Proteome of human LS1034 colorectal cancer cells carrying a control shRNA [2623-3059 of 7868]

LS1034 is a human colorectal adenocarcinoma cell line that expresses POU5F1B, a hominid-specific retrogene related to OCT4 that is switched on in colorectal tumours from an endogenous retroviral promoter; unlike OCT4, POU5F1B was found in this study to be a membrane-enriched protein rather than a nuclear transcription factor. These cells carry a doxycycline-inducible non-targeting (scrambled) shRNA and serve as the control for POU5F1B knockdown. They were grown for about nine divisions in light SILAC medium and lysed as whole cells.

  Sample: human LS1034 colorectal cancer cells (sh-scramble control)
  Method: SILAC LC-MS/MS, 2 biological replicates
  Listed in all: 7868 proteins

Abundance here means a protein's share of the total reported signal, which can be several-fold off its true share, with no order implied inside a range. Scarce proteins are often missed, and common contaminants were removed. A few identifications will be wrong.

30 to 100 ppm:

  AAAS
  AAR2
  AARS2
  AARSD1
  AATF
  ABCB10
  ABCB6
  ABCB7
  ABI1
  ABR
  ACBD5
  ACOT8
  ACTR5
  ADAM17
  ADAM9
  AKAP8L
  AKT1
  ALAD
  ALG5
  AMPD2
  ANAPC7
  ANKRD17
  AP1G2
  AP1S1
  AREG
  ARFGAP1
  ARHGAP17
  ARHGAP27
  ARMC6
  ATAD1
  ATAD2
  ATP2C1
  ATP6AP1
  ATR
  BABAM2
  BAG2
  BAG3
  BAG5
  BAX
  BAZ2A
  BCL2L13
  BLM
  BPTF
  BRAT1
  BRCC3
  BRI3BP
  BROX
  BUB1B
  BUD23
  CALML4
  CANT1
  CASP4
  CBL
  CCDC25
  CCDC93
  CCDC97
  CCZ1B/CCZ1
  CD58
  CDC42BPG
  CDC73
  CDK7
  CDK9
  CDO1
  CEACAM1
  CHAMP1
  CHID1
  CHMP2A
  CHUK
  CIP2A
  CLASP2
  CMBL
  CNPY3
  COA7
  COG5
  COG8
  COMMD4
  COMMD9
  COMTD1
  COX15
  CRYL1
  CST3
  CUTA
  CXADR
  CXorf38
  CYP20A1
  DAG1
  DCTD
  DCUN1D5
  DDX52
  DHRS7
  DIAPH3
  DMAC1
  DNAJB12
  DNAJC10
  DNAJC11
  DOCK5
  DOCK6
  DUS2
  EBNA1BP2
  ECT2
  EDF1
  EEF1E1
  EIF2D
  EIPR1
  ELP3
  EMC2
  EMC3
  ENDOD1
  ENO2
  EPDR1
  ERAL1
  ERBIN
  ERGIC1
  ERI1
  ERLEC1
  ESRP2
  ETNK1
  EXOC8
  EXOSC4
  FAH
  FAM114A2
  FAR2
  FASTKD5
  FBXO22
  FIS1
  FLAD1
  FNTA
  FRG1
  FUNDC2
  GAA
  GADD45GIP1
  GALNT12
  GALT
  GCA
  GIPC1
  GIPC2
  GMIP
  GMPPA
  GNG5
  GOLGA1
  GOSR1
  GPD1L
  GSK3A
  GTF2F1
  GTF3C3
  GTPBP1
  GUSB
  H2AZ2/H2AZ1
  HDGFL2
  HELLS
  HERC2
  HIRA
  HMG20A
  HMGCL
  HMMR
  HSD3B1
  HTATSF1
  HTT
  IBA57
  IFIT5
  IL33
  INTS14
  INTS3
  INTS4
  INTS6
  IPO11
  ITPK1
  IWS1
  JAG1
  KDELR1
  KDM2A
  KEAP1
  KHK
  KIAA2013
  KIF20A
  KIF3B
  KLC4
  L1RE1
  LAMTOR2
  LANCL2
  LEO1
  LNPK
  LRCH1
  LRRC57
  LRWD1
  LSM14B
  LSM3
  LSM8
  LTN1
  LZTFL1
  MAD1L1
  MAK16
  MAL2
  MANBA
  MAPK15
  MARCKSL1
  MAT1A
  MBOAT7
  MELK
  METTL1
  MFAP1
  MFN2
  MIER1
  MIOS
  MLF2
  MLYCD
  MMUT
  MPST
  MRPL11
  MRPL17
  MRPS12
  MRPS15
  MRPS18B
  MRPS2
  MRPS26
  MRPS28
  MRPS34
  MRRF
  MSN
  MSRA
  MTPAP
  MTX1
  MVD
  MYO1A
  N4BP1
  NCAPD3
  NDC80
  NDUFA5
  NDUFAF2
  NDUFB5
  NDUFV3
  NEBL
  NEK9
  NFU1
  NHERF2
  NLE1
  NOC3L
  NOL8
  NOSIP
  NPTN
  NR2F2/NR2F1
  NRAS
  NSA2
  NTMT1
  NTPCR
  NUB1
  NUDT9
  NUMB
  OASL
  OCLN
  ORMDL1
  OSGEP
  OTUD6B
  P4HA2
  PAAF1
  PAF1
  PAK4
  PARD6B
  PATJ
  PATL1
  PCF11
  PCYT2
  PDCL3
  PDIA5
  PDPK1/PDPK2P
  PDPR
  PELO
  PEX14
  PHF6
  PHGDH
  PHKB
  PI4K2A
  PIK3C2A
  PIK3R4
  PIR
  PKN2
  PLBD2
  PLEKHA6
  PLEKHG3
  PM20D2
  POGLUT3
  POLD2
  POLR1E
  POLR2H
  PPAN
  PPIE
  PPIL1
  PPIL4
  PPP1CB
  PPP1CC
  PPP3CA
  PPP4R3A
  PPP6R1
  PPP6R2
  PPT1
  PPWD1
  PRKACA/PRKACB
  PRKAR1A
  PRKD2
  PRORP
  PRPF38A
  PTGES
  PTGFRN
  PTPN12
  PYGL
  QTRT2
  RAB22A
  RAB25
  RAB27A
  RAB43
  RAB5B
  RABEP2
  RANBP10
  RBBP6
  RBM12B
  RBM15
  RBM19
  RBM22
  RCC1L
  RCOR1
  RDH11
  RELCH
  RER1
  RIC8A
  RIOX2
  RNF31
  RP2
  RPE
  RPF2
  RPL29
  RPRD1A
  RPRD2
  RRP8
  RSF1
  RSU1
  S100A9
  SARG
  SBNO1
  SCAMP2
  SCYL2
  SDF4
  SDSL
  SEC24A
  SEC24D
  SESTD1
  SIAE
  SKA1
  SLC25A20
  SLC35A4
  SLC67A1
  SLFN5
  SLMAP
  SMAD3
  SMARCAD1
  SMARCC1
  SMNDC1
  SMPDL3B
  SNX17
  SOD2
  SRBD1
  SREK1
  SRFBP1
  SRSF5
  ST3GAL4
  STARD10
  STK10
  STK4
  STX12
  STX18
  STX4
  SYNRG
  SYPL1
  TACC1
  TACC3
  TACO1
  TAOK3
  TAPBP
  TASOR
  TBC1D2
  TBC1D9B
  TDRD7
  TESC
  TFCP2
  TFIP11
  THG1L
  THNSL1
  THUMPD3
  TMA16
  TMED5
  TPK1
  TPP1
  TRAF2
  TRAF5
  TRAM1
  TRAPPC2L
  TRAPPC4
  TRIM21
  TRIM32
  TRIM56
  TRIOBP
  TRMT5
  TRUB1
  TTI1
  TXNRD2
  UBE2Q1
  UBE2R2
  UBE2T
  UBE3C
  UBFD1
  UBQLN2
  UBR7
  UBXN6
  UFC1
  UFSP2
  URB2
  URM1
  USP6NL
  UTP6
  VAMP3/VAMP2
  VANGL1
  VAT1
  VPS13A
  VPS25
  VPS45
  VPS53
  WAPL
  WDR55
  WDR82
  WRNIP1
  WTAP
  XRN1
  ZC3H7A
  ZC3HAV1L
  ZCCHC8
  ZNF622
  ZNG1C/ZNG1E/ZNG1F
  ZNRD2